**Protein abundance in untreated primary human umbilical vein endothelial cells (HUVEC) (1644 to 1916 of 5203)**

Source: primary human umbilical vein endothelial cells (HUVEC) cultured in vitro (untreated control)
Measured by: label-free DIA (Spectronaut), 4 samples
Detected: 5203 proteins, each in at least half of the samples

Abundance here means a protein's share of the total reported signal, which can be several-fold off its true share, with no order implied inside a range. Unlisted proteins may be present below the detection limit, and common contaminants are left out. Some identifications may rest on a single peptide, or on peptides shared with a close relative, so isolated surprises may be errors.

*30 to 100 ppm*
ABCD3 (ATP-binding cassette sub-family D member 3); ABHD10 (Palmitoyl-protein thioesterase ABHD10, mitochondrial); ABHD14B (Putative protein-lysine deacylase ABHD14B); ABLIM1 (Actin-binding LIM protein 1); ACAA1 (3-ketoacyl-CoA thiolase, peroxisomal); ACACA (Acetyl-CoA carboxylase 1); ACAT2 (Acetyl-CoA acetyltransferase, cytosolic); ADK (Adenosine kinase).
AGK (Acylglycerol kinase, mitochondrial); ALDH16A1 (Aldehyde dehydrogenase family 16 member A1); ALDH1B1 (Aldehyde dehydrogenase X, mitochondrial); ANAPC7 (Anaphase-promoting complex subunit 7); ARF5 (ADP-ribosylation factor 5); ARHGAP29 (Rho GTPase-activating protein 29); ARHGEF1 (Rho guanine nucleotide exchange factor 1); ARHGEF10 (Rho guanine nucleotide exchange factor 10).
ARHGEF12 (Rho guanine nucleotide exchange factor 12); ARHGEF28 (Rho guanine nucleotide exchange factor 28); ARL3 (ADP-ribosylation factor-like protein 3); ASH2L (Set1/Ash2 histone methyltransferase complex subunit ASH2); ATG3 (Ubiquitin-like-conjugating enzyme ATG3); ATMIN (ATM interactor); ATP2B1 (Plasma membrane calcium-transporting ATPase 1); ATP5MJ (ATP synthase F(0) complex subunit j, mitochondrial).
ATP6V0A1 (V-type proton ATPase 116 kDa subunit a 1); ATP6V0D1 (V-type proton ATPase subunit d 1); ATXN10 (Ataxin-10); ATXN2L (Ataxin-2-like protein); B2M (Beta-2-microglobulin); BCCIP (BRCA2 and CDKN1A-interacting protein); BLM (RecQ-like DNA helicase BLM); BOP1 (Ribosome biogenesis protein BOP1).
BRIX1 (Ribosome biogenesis protein BRX1 homolog); CACNG6 (Voltage-dependent calcium channel gamma-6 subunit); CAMK2G (Calcium/calmodulin-dependent protein kinase type II subunit gamma); CASP9 (Caspase-9); CCDC25 (Coiled-coil domain-containing protein 25); CD3G (T-cell surface glycoprotein CD3 gamma chain); CD44 (CD44 antigen); CDC42BPA (Serine/threonine-protein kinase MRCK alpha).
CDC42BPB (Serine/threonine-protein kinase MRCK beta); CDC73 (Parafibromin); CHMP5 (Charged multivesicular body protein 5); CHORDC1 (Cysteine and histidine-rich domain-containing protein 1); CIAPIN1 (Anamorsin); CLIP1 (CAP-Gly domain-containing linker protein 1); CLPTM1 (Putative lipid scramblase CLPTM1); CLPX (ATP-dependent clpX-like chaperone, mitochondrial).
CMYA5 (Cardiomyopathy-associated protein 5); COL4A2 (Collagen alpha-2(IV) chain); COPS8 (COP9 signalosome complex subunit 8); CORO7 (Coronin-7); CPNE3 (Copine-3); CPOX (Oxygen-dependent coproporphyrinogen-III oxidase, mitochondrial); CRKL (Crk-like protein); CRYZ (Quinone oxidoreductase).
CTBP1 (C-terminal-binding protein 1); CYRIB (CYFIP-related Rac1 interactor B); DAZAP1 (DAZ-associated protein 1); DDX39A (ATP-dependent RNA helicase DDX39A); DHX36 (ATP-dependent DNA/RNA helicase DHX36); DHX8 (ATP-dependent RNA helicase DHX8); DIABLO (Diablo IAP-binding mitochondrial protein); DIDO1 (Death-inducer obliterator 1).
DNAJA3 (DnaJ homolog subfamily A member 3, mitochondrial); DNAJC7 (DnaJ homolog subfamily C member 7); DOCK4 (Dedicator of cytokinesis protein 4); DOCK9 (Dedicator of cytokinesis protein 9); DPP4 (Dipeptidyl peptidase 4); DUSP3 (Dual specificity protein phosphatase 3); EBNA1BP2 (Probable rRNA-processing protein EBP2); EEF1E1 (Eukaryotic translation elongation factor 1 epsilon-1).
EFHD2 (EF-hand domain-containing protein D2); EIF2B4 (Translation initiation factor eIF2B subunit delta); EIF2B5 (Translation initiation factor eIF2B subunit epsilon); EIF4G3 (Eukaryotic translation initiation factor 4 gamma 3); ELOC (Elongin-C); ERG (Transcriptional regulator ERG); ESAM (Endothelial cell-selective adhesion molecule); ETHE1 (Persulfide dioxygenase ETHE1, mitochondrial).
EXOC7 (Exocyst complex component 7); EXOSC10 (Exosome complex component 10); EXOSC4 (Exosome complex component RRP41); FAF2 (FAS-associated factor 2); FAM114A1 (Protein NOXP20); FAM3C (Protein FAM3C); FAM98A (Protein FAM98A); FBLL1 (RNA 2'-O-methyltransferase FBLL1).
FKBP2 (Peptidyl-prolyl cis-trans isomerase FKBP2); FMNL3 (Formin-like protein 3); FTSJ3 (pre-rRNA 2'-O-ribose RNA methyltransferase FTSJ3); FXR2 (RNA-binding protein FXR2); GALK1 (Galactokinase); GEMIN4 (Gem-associated protein 4); GIT1 (ARF GTPase-activating protein GIT1); GM2A (Ganglioside GM2 activator).
GMPPB (Mannose-1-phosphate guanylyltransferase catalytic subunit beta); GNAS (Guanine nucleotide-binding protein G(s) subunit alpha isoforms short); GNL3 (Guanine nucleotide-binding protein-like 3); GOLGA3 (Golgin subfamily A member 3); GOSR2 (Golgi SNAP receptor complex member 2); GPX8 (Probable glutathione peroxidase 8); GRB2 (Growth factor receptor-bound protein 2); GSTM2 (Glutathione S-transferase Mu 2).
HEBP1 (Heme-binding protein 1); HEBP2 (Heme-binding protein 2); HERC1 (Probable E3 ubiquitin-protein ligase HERC1); HIBADH (3-hydroxyisobutyrate dehydrogenase, mitochondrial); HOOK3 (Protein Hook homolog 3); HSPA4L (Heat shock 70 kDa protein 4L); IFIT5 (Interferon-induced protein with tetratricopeptide repeats 5); IK (Protein Red).
INPP5F (Phosphatidylinositide phosphatase SAC2); INTS1 (Integrator complex subunit 1); IPO4 (Importin-4); IST1 (IST1 homolog); ITGB3 (Integrin beta-3); JPT2 (Jupiter microtubule associated homolog 2); KPNA3 (Importin subunit alpha-4); LRBA (Lipopolysaccharide-responsive and beige-like anchor protein).
LRRC40 (Leucine-rich repeat-containing protein 40); LSM3 (U6 snRNA-associated Sm-like protein LSm3); LSM8 (U6 snRNA-associated Sm-like protein LSm8); LYPLA1 (Acyl-protein thioesterase 1); MAVS (Mitochondrial antiviral-signaling protein); MCFD2 (Multiple coagulation factor deficiency protein 2); MDN1 (Midasin); MGST2 (Microsomal glutathione S-transferase 2).
MIA3 (Transport and Golgi organization protein 1 homolog); MLEC (Malectin); MPDU1 (Mannose-P-dolichol utilization defect 1 protein); MROH1 (Maestro heat-like repeat-containing protein family member 1); MRPL1 (Large ribosomal subunit protein uL1m); MRPL11 (Large ribosomal subunit protein uL11m); MRPL3 (Large ribosomal subunit protein uL3m); MRPL37 (Large ribosomal subunit protein mL37).
MRPL4 (Large ribosomal subunit protein uL4m); MRPS18B (Small ribosomal subunit protein mS40); MRPS34 (Small ribosomal subunit protein mS34); MRTO4 (mRNA turnover protein 4 homolog); MSH6 (DNA mismatch repair protein Msh6); MTCH1 (Mitochondrial carrier homolog 1); MYG1 (MYG1 exonuclease); NAGLU (Alpha-N-acetylglucosaminidase).
NDRG4 (Protein NDRG4); NDUFA10 (NADH dehydrogenase [ubiquinone] 1 alpha subcomplex subunit 10, mitochondrial); NDUFB10 (NADH dehydrogenase [ubiquinone] 1 beta subcomplex subunit 10); NFKBIB (NF-kappa-B inhibitor beta); NIPSNAP2 (Protein NipSnap homolog 2); NSDHL (Sterol-4-alpha-carboxylate 3-dehydrogenase, decarboxylating); NUB1 (NEDD8 ultimate buster 1); NUCKS1 (Nuclear ubiquitous casein and cyclin-dependent kinase substrate 1).
NUDCD1 (NudC domain-containing protein 1); NXN (Nucleoredoxin); OSTF1 (Osteoclast-stimulating factor 1); PARP4 (Protein mono-ADP-ribosyltransferase PARP4); PEX11B (Peroxisomal membrane protein 11B); PGM2L1 (Glucose 1,6-bisphosphate synthase); PHPT1 (14 kDa phosphohistidine phosphatase); PIGT (GPI-anchor transamidase component PIGT).
PLCB3 (1-phosphatidylinositol 4,5-bisphosphate phosphodiesterase beta-3); PLXNA2 (Plexin-A2); PNN (Pinin); POLD1 (DNA polymerase delta catalytic subunit); PPIC (Peptidyl-prolyl cis-trans isomerase C); PPME1 (Protein phosphatase methylesterase 1); PPP1R14B (Protein phosphatase 1 regulatory subunit 14B); PPP1R18 (Phostensin).
PRAF2 (PRA1 family protein 2); PRPF3 (U4/U6 small nuclear ribonucleoprotein Prp3); PRPF31 (U4/U6 small nuclear ribonucleoprotein Prp31); PRPF40A (Pre-mRNA-processing factor 40 homolog A); PTGES2 (Prostaglandin E synthase 2); PTGIS (Prostacyclin synthase); PTPN23 (Tyrosine-protein phosphatase non-receptor type 23); PTRH2 (Peptidyl-tRNA hydrolase 2, mitochondrial).
PUM3 (Pumilio homolog 3); PYCARD (Apoptosis-associated speck-like protein containing a CARD); PYGL (Glycogen phosphorylase, liver form); QDPR (Dihydropteridine reductase); RAB1A (Ras-related protein Rab-1A); RAB32 (Ras-related protein Rab-32); RAB3B (Ras-related protein Rab-3B); RAB3GAP2 (Rab3 GTPase-activating protein non-catalytic subunit).
RAB8A (Ras-related protein Rab-8A); RABGGTA (Geranylgeranyl transferase type-2 subunit alpha); RAC2 (Ras-related C3 botulinum toxin substrate 2); RAD50 (DNA repair protein RAD50); RAP2B (Ras-related protein Rap-2b); RBM25 (RNA-binding protein 25); RER1 (Protein RER1); RHOG (Rho-related GTP-binding protein RhoG).
RIC8A (Chaperone Ric-8A); RPF1 (Ribosome production factor 1); RRAS (Ras-related protein R-Ras); RRAS2 (Ras-related protein R-Ras2); RRS1 (Ribosome biogenesis regulatory protein homolog); S100A13 (Protein S100-A13); SACM1L (Phosphatidylinositol-3-phosphatase SAC1); SAP18 (Histone deacetylase complex subunit SAP18).
SART3 (Spliceosome associated factor 3, U4/U6 recycling protein); SCFD1 (Sec1 family domain-containing protein 1); SCRIB (Protein scribble homolog); SDF4 (45 kDa calcium-binding protein); SEC24A (Protein transport protein Sec24A); SEC24B (Protein transport protein Sec24B); SEC61B (Protein transport protein Sec61 subunit beta); SEC63 (Translocation protein SEC63 homolog).
SEPHS1 (Selenide, water dikinase 1); SGTA (Small glutamine-rich tetratricopeptide repeat-containing protein alpha); SKIC3 (Superkiller complex protein 3); SKIC8 (Superkiller complex protein 8); SLK (STE20-like serine/threonine-protein kinase); SMAD1 (Mothers against decapentaplegic homolog 1); SMG1 (Serine/threonine-protein kinase SMG1); SNCA (Alpha-synuclein).
SNX1 (Sorting nexin-1); SNX12 (Sorting nexin-12); SNX9 (Sorting nexin-9); SP100 (Nuclear autoantigen Sp-100); SQSTM1 (Sequestosome-1); SRSF10 (Serine/arginine-rich splicing factor 10); SSBP1 (Single-stranded DNA-binding protein, mitochondrial); STAU2 (Double-stranded RNA-binding protein Staufen homolog 2).
STIM1 (Stromal interaction molecule 1); SUMF2 (Inactive C-alpha-formylglycine-generating enzyme 2); SUMO1 (Small ubiquitin-related modifier 1); SYTL4 (Synaptotagmin-like protein 4); TACC1 (Transforming acidic coiled-coil-containing protein 1); TAF15 (TATA-binding protein-associated factor 2N); TAGLN (Transgelin); TAOK1 (Serine/threonine-protein kinase TAO1).
TBC1D15 (TBC1 domain family member 15); TBCD (Tubulin-specific chaperone D); TCAF1 (TRPM8 channel-associated factor 1); TCEA1 (Transcription elongation factor A protein 1); TCIRG1 (V-type proton ATPase 116 kDa subunit a 3); TCOF1 (Treacle protein); TFAM (Transcription factor A, mitochondrial); TIAL1 (Nucleolysin TIAR).
TIMM13 (Mitochondrial import inner membrane translocase subunit Tim13); TIMM44 (Mitochondrial import inner membrane translocase subunit TIM44); TIMM50 (Mitochondrial import inner membrane translocase subunit TIM50); TMCO1 (Calcium load-activated calcium channel); TMEM33 (Transmembrane protein 33); TNPO3 (Transportin-3); TRAPPC8 (Trafficking protein particle complex subunit 8); TRIP13 (Pachytene checkpoint protein 2 homolog).
TRMT10C (tRNA methyltransferase 10 homolog C); TTLL12 (Tubulin--tyrosine ligase-like protein 12); TUBG1 (Tubulin gamma-1 chain); UAP1L1 (UDP-N-acetylhexosamine pyrophosphorylase-like protein 1); UBA3 (NEDD8-activating enzyme E1 catalytic subunit); UCHL3 (Ubiquitin carboxyl-terminal hydrolase isozyme L3); USP15 (Ubiquitin carboxyl-terminal hydrolase 15); USP24 (Ubiquitin carboxyl-terminal hydrolase 24).
VAMP2 (Vesicle-associated membrane protein 2); VBP1 (Prefoldin subunit 3); VCPIP1 (Deubiquitinating protein VCPIP1); VRK1 (Serine/threonine-protein kinase VRK1); VTA1 (Vacuolar protein sorting-associated protein VTA1 homolog); WASF2 (Actin-binding protein WASF2); WDR43 (WD repeat-containing protein 43); WDR64 (WD repeat-containing protein 64).
WFS1 (Wolframin); YARS2 (Tyrosine--tRNA ligase, mitochondrial); YES1 (Tyrosine-protein kinase Yes); YKT6 (Synaptobrevin homolog YKT6); YLPM1 (YLP motif-containing protein 1); ZC3H7B (Zinc finger CCCH domain-containing protein 7B); ZC3HAV1 (Zinc finger CCCH-type antiviral protein 1); ZMPSTE24 (CAAX prenyl protease 1 homolog).
ZNF326 (DBIRD complex subunit ZNF326).